**SYNGR2 Synaptogyrin-2 in Homo sapiens (entries 1 to 255 of 765)**

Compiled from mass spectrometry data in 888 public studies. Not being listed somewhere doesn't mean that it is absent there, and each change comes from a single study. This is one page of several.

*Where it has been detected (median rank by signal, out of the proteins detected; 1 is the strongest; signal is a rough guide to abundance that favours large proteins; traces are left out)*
- jejunal enteroids  rank 100 of 6700 (1 study)
- IMR-90 cells  rank 200 of 7500 (1 study)
- OVSAHO cells  rank 230 of 5000 (1 study)
- ABC-1 cells  rank 230 of 3300 (1 study)
- CaOV3 cells  rank 330 of 5000 (1 study)
- NIH:OVCAR-3 cells  rank 330 of 4900 (1 study)
- CD4+ CAR-T cells  rank 350 of 5100 (1 study)
- microglia  rank 450 of 7200 (1 study)
- pancreatic tumor epithelium  rank 320 of 3200 (1 study)
- stratum corneum  rank 340 of 3500 (1 study)
- prostate tumor orthograft (Homo sapiens with Mus musculus)  rank 340 of 3000 (1 study)
- prostate cancer organoids  rank 560 of 7100 (1 study)
- OE19 cells  rank 380 of 3200 (1 study)
- liver metastasis  rank 560 of 7000 (1 study)
- skin mast cells  rank 380 of 2900 (1 study)
- jejunal mucosa  rank 570 of 6400 (1 study)
- jejunal enterocytes  rank 570 of 6200 (1 study)
- gastric tumor tissue  rank 280 of 1500 (1 study)
- H441 cells  rank 650 of 7600 (3 studies, 310 to 1400)
- RERF-LC-KJ cells  rank 430 of 3300 (1 study)
- mature monocyte-derived dendritic cells  rank 480 of 3800 (1 study)
- MFM223 and MDA-MB-231 cells  rank 660 of 6900 (1 study)
- mature monocyte-derived dendritic cells (Homo sapiens with human herpesvirus 2)  rank 500 of 3800 (1 study)
- monocyte-derived mature dendritic cells  rank 500 of 3900 (1 study)
- adipose tissue mast cells  rank 450 of 3000 (1 study)
- exocrine pancreas  rank 630 of 5800 (2 studies, 300 to 950)
- monocyte-derived mature dendritic cells (Homo sapiens with Human alphaherpesvirus 2)  rank 520 of 3900 (1 study)
- rectal cancer  rank 540 of 4000 (1 study)
- monocyte-derived mature dendritic cells (Homo sapiens with Human alphaherpesvirus 1)  rank 540 of 3900 (1 study)
- mature monocyte-derived dendritic cells (Homo sapiens with human herpesvirus 1)  rank 540 of 3800 (1 study)
- SW1463 cells  rank 820 of 8600 (1 study)
- saliva (microbial community with Homo sapiens)  rank 330 of 1400 (1 study)
- sperm  rank 560 of 4000 (7 studies, 270 to 1400)
- temporal artery  rank 600 of 4200 (1 study)
- patient-derived tumoroids  rank 760 of 6600 (1 study)
- glomerulus  rank 450 of 2300 (2 studies, 320 to 590)
- naive B cells  rank 550 of 3300 (2 studies, 230 to 870)
- AGS cells  rank 700 of 5300 (3 studies, 690 to 800)
- olfactory mucosa  rank 570 of 3300 (1 study)
- cultured cancer cells  rank 900 of 8300 (1 study)
- carotid atherosclerotic plaque  rank 670 of 4400 (1 study)
- HEL cells  rank 750 of 5500 (1 study)
- pancreatic ductal adenocarcinoma xenograft (Homo sapiens with Mus musculus)  rank 560 of 2800 (1 study)
- VCaP cells  rank 860 of 6300 (2 studies, 640 to 1100)
- thoracic aorta  rank 900 of 6800 (1 study)
- HaCaT cells  rank 1000 of 8400 (3 studies, 770 to 2400)
- amniotic fluid cells  rank 580 of 2700 (1 study)
- lung alveoli  rank 460 of 1700 (1 study)
- macrophages  rank 670 of 3600 (2 studies, 600 to 750)
- colorectal adenoma  rank 810 of 5200 (2 studies, 560 to 1100)
- OVCAR-3 cells  rank 970 of 7300 (3 studies, 580 to 2300)
- bone marrow  rank 700 of 3800 (2 studies, 550 to 850)
- blood  rank 660 of 3400 (1 study)
- skin  rank 730 of 4100 (6 studies, 260 to 2000)
- colon goblet cells  rank 950 of 6800 (1 study)
- LP-1 cells  rank 1000 of 8100 (1 study)
- NCI-H23 cells  rank 860 of 5400 (2 studies, 570 to 1100)
- occipital artery  rank 760 of 4200 (1 study)
- gastric tumor tissue immune cells  rank 490 of 1600 (1 study)
- DU145 cells  rank 950 of 6200 (2 studies, 670 to 1200)
- iPSC-derived microglia  rank 870 of 5000 (2 studies, 490 to 1200)
- KURAMOCHI cells  rank 870 of 5100 (1 study)
- SK-BR-3 cells  rank 980 of 5600 (3 studies, 890 to 2800)
- PC-3 cells  rank 1000 of 5800 (10 studies, middle half 650 to 1400)
- lung adenocarcinoma cells  rank 1100 of 7100 (2 studies, 560 to 1700)
- skin organoid epidermis  rank 1100 of 7100 (1 study)
- IGROV1 cells  rank 960 of 5200 (1 study)
- OPM-2 cells  rank 1200 of 8100 (1 study)
- ovarian tumor  rank 1200 of 7300 (3 studies, 500 to 2200)
- monocyte-derived macrophages  rank 1000 of 5700 (7 studies, 170 to 2400)
- RMG-1 cells  rank 700 of 2500 (1 study)
- A549-ACE2 cells (Homo sapiens with Severe acute respiratory syndrome-related coronavirus)  rank 1100 of 5700 (1 study)
- interventricular septum  rank 1000 of 5400 (1 study)
- H460 cells  rank 1200 of 6500 (1 study)
- EBC-1 cells  rank 1200 of 7100 (1 study)
- A431 cells  rank 1100 of 6200 (4 studies, 750 to 3200)
- OE33 cells  rank 1100 of 5500 (1 study)
- HT-29 cells  rank 1300 of 7100 (6 studies, 580 to 3500)
- limbal epithelial stem cells  rank 970 of 4100 (1 study)
- epidermis  rank 700 of 2100 (4 studies, 300 to 1200)
- pelvis  rank 1100 of 5400 (1 study)
- MM.1S cells  rank 1200 of 5600 (8 studies, middle half 630 to 2000)
- SW620 cells  rank 1300 of 6700 (4 studies, 820 to 2300)
- iPSC-derived macrophages  rank 1000 of 4500 (4 studies, 540 to 1700)
- imBMEP-A cells  rank 920 of 3500 (1 study)
- AML cells  rank 1200 of 6000 (3 studies, 1000 to 1400)
- SW480 cells  rank 1300 of 6900 (7 studies, 460 to 3400)
- intestinal organoid monolayers (Homo sapiens with microbial community)  rank 1300 of 6300 (1 study)
- sweat  rank 490 of 920 (2 studies, 470 to 510)
- monocytes  rank 870 of 2800 (3 studies, 540 to 910)
- blood neutrophils  rank 1000 of 3800 (9 studies, middle half 800 to 1300)
- hepatocyte-like cells  rank 940 of 3300 (1 study)
- lymphoma cell lines  rank 1600 of 9100 (1 study)
- neuroepithelial stem cells  rank 940 of 3200 (1 study)
- sputum  rank 790 of 2200 (2 studies, 440 to 1100)
- T24 cells  rank 1300 of 5700 (3 studies, 1000 to 3500)
- liver sinusoidal endothelial cells  rank 1400 of 6800 (1 study)
- monocytes (Homo sapiens with Zika virus)  rank 910 of 2800 (1 study)
- colon  rank 1100 of 4400 (7 studies, 560 to 2500)
- chronic lymphocytic leukemia cells  rank 1100 of 3800 (3 studies, 490 to 1300)
- Calu-3 cells  rank 1500 of 7400 (2 studies, 1000 to 2000)
- EA.hy926 cells  rank 1500 of 7900 (2 studies, 1400 to 1600)
- MCF-7 cells  rank 1300 of 5900 (22 studies, middle half 760 to 2200)
- AMO-1 cells  rank 1300 of 5300 (1 study)
- THP-1 cells  rank 1400 of 6100 (10 studies, middle half 950 to 1800)
- H4 neuroglioma cells  rank 1000 of 3500 (1 study)
- glomeruli  rank 1000 of 3400 (2 studies, 460 to 1600)
- lung  rank 1300 of 5300 (6 studies, 340 to 2600)
- iPSC-derived cardiomyocytes  rank 1400 of 6000 (5 studies, 890 to 5000)
- melanoma  rank 1500 of 7300 (3 studies, 1200 to 3200)
- esophagus  rank 1400 of 5900 (2 studies, 880 to 1800)
- NUGC-4 cells  rank 850 of 2300 (1 study)
- skin dermal-epidermal junction  rank 540 of 920 (1 study)
- SK-MEL-2 cells  rank 1400 of 6600 (1 study)
- LNCaP cells  rank 1300 of 5000 (8 studies, middle half 840 to 1400)
- A549 cells (Homo sapiens with Severe acute respiratory syndrome coronavirus 2)  rank 1100 of 3600 (3 studies, 1000 to 4300)
- transplanted colon organoids  rank 1200 of 4700 (1 study)
- brainstem  rank 1100 of 4000 (1 study)
- bile  rank 820 of 2000 (2 studies, 760 to 880)
- ocular surface  rank 730 of 1600 (1 study)
- H1299 cells  rank 1600 of 7300 (3 studies, 1200 to 2700)
- T cells  rank 1100 of 3700 (7 studies, 930 to 2200)
- RPMI-8226 cells  rank 1400 of 6200 (2 studies, 650 to 2200)
- alveoli  rank 690 of 1400 (1 study)
- LS180 cells  rank 1900 of 11000 (1 study)
- hepatic progenitor cells  rank 1100 of 3400 (1 study)
- intermediate monocytes  rank 1200 of 4100 (1 study)
- THP-1 macrophages  rank 1300 of 4800 (7 studies, 320 to 1800)
- Burkitt lymphoma tumor  rank 1300 of 4900 (1 study)
- skeletal muscle  rank 1100 of 3600 (4 studies, 490 to 2800)
- 3D bone model  rank 1100 of 3300 (1 study)
- mature scar  rank 710 of 1400 (1 study)
- CD4+ T cells  rank 1700 of 7700 (2 studies, 760 to 2600)
- HCT-15 cells  rank 1500 of 5900 (2 studies, 710 to 2200)
- MIA PaCa-2 cells  rank 1400 of 5600 (8 studies, middle half 1300 to 2200)
- JHOC-5 cells  rank 1600 of 6900 (2 studies, 620 to 2600)
- metastatic pancreatic ductal adenocarcinoma tumor  rank 1600 of 7000 (1 study)
- 22Rv1 cells  rank 1400 of 5600 (6 studies, 420 to 2600)
- CD8+ CAR-T cells  rank 1600 of 6400 (1 study)
- liver endothelial cells  rank 1800 of 8400 (1 study)
- pancreatic stroma  rank 870 of 2000 (1 study)
- MV4-11 cells  rank 1600 of 6300 (6 studies, 380 to 2500)
- HFF-1 cells  rank 1600 of 6500 (2 studies, 1400 to 1800)
- A549 cells  rank 1600 of 6400 (22 studies, middle half 960 to 2500)
- breast  rank 1500 of 5900 (3 studies, 1500 to 4100)
- Calu-3 cells (Homo sapiens with Severe acute respiratory syndrome coronavirus 2)  rank 1700 of 7400 (4 studies, 900 to 3900)
- KM12C cells  rank 1600 of 6800 (1 study)
- K562 cells  rank 1600 of 6000 (16 studies, middle half 1000 to 2000)
- skeletal muscle fibers  rank 1100 of 3200 (1 study)
- leukemic stem/progenitor cells  rank 1800 of 7800 (1 study)
- heart  rank 1300 of 4200 (3 studies, 1300 to 1900)
- HL-60 cells  rank 1500 of 5400 (3 studies, 1200 to 1800)
- infected red blood cells (Plasmodium falciparum with Homo sapiens)  rank 890 of 1900 (1 study)
- myocardium  rank 1100 of 2800 (1 study)
- brain  rank 1300 of 4300 (2 studies, 890 to 1800)
- mobilized peripheral blood CD34+ cells  rank 1900 of 8300 (1 study)
- pancreatic neuroendocrine neoplasm  rank 1700 of 7000 (1 study)
- liver spheroids  rank 1600 of 5900 (1 study)
- ileum  rank 1200 of 3500 (1 study)
- head and neck squamous cell carcinoma tumor  rank 2000 of 9200 (1 study)
- placenta barrier model  rank 1800 of 7000 (1 study)
- pancreas  rank 1200 of 3600 (6 studies, 940 to 1400)
- AML blasts  rank 1600 of 5800 (2 studies, 500 to 2700)
- pancreatic islets  rank 1400 of 4700 (3 studies, 1400 to 1900)
- A549 cells (Homo sapiens with Influenza B virus)  rank 1500 of 5300 (1 study)
- MEG-01 cells  rank 1800 of 7300 (2 studies, 1300 to 2300)
- gastric cancer cell lines  rank 1800 of 7500 (1 study)
- T-REx-293 cells  rank 1800 of 7100 (2 studies)
- UT-7 cells  rank 1600 of 5900 (1 study)
- prostate cancer cells  rank 1800 of 7100 (3 studies, 420 to 2200)
- epithelium overlying fibroblastic foci  rank 1100 of 2500 (1 study)
- T47D cells  rank 1500 of 5200 (6 studies, 400 to 3000)
- MUTZ-3 cells  rank 1400 of 4200 (1 study)
- cardiac endothelial cells  rank 2000 of 8400 (1 study)
- BT-474 cells  rank 1900 of 8000 (2 studies, 1200 to 2700)
- granulosa cells  rank 1600 of 5700 (1 study)
- SCC61 cells  rank 1200 of 3300 (1 study)
- A549 cells (Homo sapiens with Influenza A virus)  rank 1800 of 7100 (4 studies, 640 to 3500)
- substantia nigra  rank 1600 of 5000 (2 studies, 1100 to 2000)
- enteroids  rank 1700 of 6300 (1 study)
- endothelial colony forming cells  rank 2000 of 8300 (1 study)
- appendix  rank 990 of 2000 (1 study)
- DLD-1 cells  rank 1400 of 4200 (8 studies, middle half 1300 to 1700)
- neutrophils  rank 1200 of 3100 (4 studies, 620 to 2000)
- H1944 cells  rank 1200 of 2700 (1 study)
- SU.86.86 cells  rank 2000 of 7900 (1 study)
- vertebra  rank 1700 of 5700 (1 study)
- SD-1 cells  rank 1700 of 5700 (1 study)
- endometrium  rank 1400 of 4000 (1 study)
- monocyte-derived dendritic cells  rank 1000 of 2100 (1 study)
- HEK293 cells  rank 1900 of 6900 (35 studies, middle half 1400 to 2900)
- honeycomb cyst airway  rank 1300 of 3500 (1 study)
- Caco-2 cells  rank 1600 of 5200 (5 studies, 1100 to 3300)
- hepatic stellate cells  rank 1800 of 6400 (1 study)
- brain endothelial cells  rank 2100 of 8500 (1 study)
- tubulointerstitium  rank 820 of 1300 (1 study)
- BLM cells  rank 2000 of 7700 (1 study)
- prostate  rank 1200 of 2500 (3 studies, 1100 to 1400)
- Ishikawa cells  rank 1700 of 5400 (2 studies, 1200 to 2100)
- blood outgrowth endothelial cells  rank 2100 of 8300 (1 study)
- BPH1 cells  rank 920 of 1600 (1 study)
- HepG2 cells  rank 1800 of 6200 (19 studies, middle half 1200 to 2400)
- HCT116 cells  rank 1800 of 5700 (25 studies, middle half 1500 to 2600)
- PEO1 cells  rank 1900 of 6300 (1 study)
- PL45 cells  rank 1200 of 2500 (1 study)
- NCI-H2030 cells  rank 1800 of 5600 (2 studies, 1600 to 1900)
- kidney endothelial cells  rank 2200 of 8500 (1 study)
- SK-OV-3 cells  rank 1700 of 4800 (3 studies, 1100 to 1800)
- lung endothelial cells  rank 2200 of 8500 (1 study)
- KM12SM cells  rank 2000 of 6700 (1 study)
- cardiac microtissue  rank 1400 of 3300 (1 study)
- peripheral blood mononuclear cells  rank 1800 of 5900 (5 studies, 940 to 3300)
- astrocytes (Homo sapiens with Human immunodeficiency virus 1 with Severe acute respiratory syndrome coronavirus 2)  rank 1800 of 5600 (1 study)
- SW48 cells  rank 1400 of 3400 (1 study)
- distal colon  rank 960 of 1600 (1 study)
- ME-1 cells  rank 1800 of 5800 (1 study)
- MDA-MB-231 cells  rank 1700 of 4900 (27 studies, middle half 1100 to 2400)
- SK-N-BE(2) cells  rank 2100 of 7600 (1 study)
- colon mucosa  rank 1600 of 4600 (2 studies, 950 to 2300)
- bone marrow reticulocytes  rank 1000 of 1700 (1 study)
- kidney  rank 1500 of 3800 (2 studies, 1400 to 1600)
- bronchoalveolar lavage fluid  rank 1700 of 4600 (1 study)
- CFPAC-1 cells  rank 1100 of 2100 (1 study)
- Ramos cells  rank 1800 of 5400 (4 studies, 1000 to 4100)
- lung tumor  rank 1700 of 5100 (4 studies, 1400 to 2400)
- CHME3 cells  rank 1500 of 3800 (1 study)
- Jurkat cells  rank 2100 of 7100 (10 studies, middle half 1300 to 2600)
- astrocytes (Homo sapiens with Severe acute respiratory syndrome coronavirus 2)  rank 1800 of 5600 (1 study)
- skull  rank 1600 of 4200 (2 studies, 1200 to 2000)
- exocrine pancreas parenchyma  rank 1200 of 2500 (1 study)
- cytotrophoblast progenitor cells  rank 1300 of 2900 (1 study)
- colorectal tumor  rank 1800 of 5100 (4 studies, 1400 to 2400)
- valve interstitial cells  rank 2200 of 7600 (1 study)
- bile duct  rank 1700 of 4600 (1 study)
- B cells  rank 1700 of 4400 (2 studies, 150 to 3200)
- MCF10A cells  rank 2100 of 6800 (6 studies, 620 to 3300)
- MM6 cells  rank 1900 of 5900 (1 study)
- coronary artery endothelial cells  rank 1700 of 4800 (1 study)
- urinary bladder  rank 1700 of 4600 (1 study)
- NCI-H292 cells  rank 2000 of 6000 (1 study)
- hTERT-BJ-5ta fibroblasts  rank 1200 of 2300 (1 study)
- KYSE-270 cells  rank 2300 of 8300 (1 study)
- vertebra bone marrow  rank 1900 of 5400 (1 study)
- pericytes (Homo sapiens with Human immunodeficiency virus 1 with Severe acute respiratory syndrome coronavirus 2)  rank 2100 of 6500 (1 study)
- pericytes (Homo sapiens with Severe acute respiratory syndrome coronavirus 2)  rank 2100 of 6500 (1 study)
- pancreatic cancer cells  rank 2000 of 5900 (2 studies, 1900 to 2000)
- breast tumor  rank 1600 of 4100 (5 studies, 660 to 2500)
- pancreatic ductal adenocarcinoma cells  rank 980 of 1400 (1 study)
- Mono-Mac-6 cells  rank 2000 of 6000 (1 study)
- OECM-1 cells  rank 2100 of 6700 (1 study)
- A549-ACE2 cells (Homo sapiens with Severe acute respiratory syndrome coronavirus 2)  rank 1900 of 5400 (2 studies, 1100 to 2700)
- peripheral blood AML blasts  rank 1900 of 5500 (1 study)
- astrocytes  rank 1800 of 4800 (2 studies, 1700 to 1900)
- articular chondrocytes  rank 2200 of 7200 (1 study)
- HUVEC  rank 2300 of 7500 (4 studies, 790 to 3900)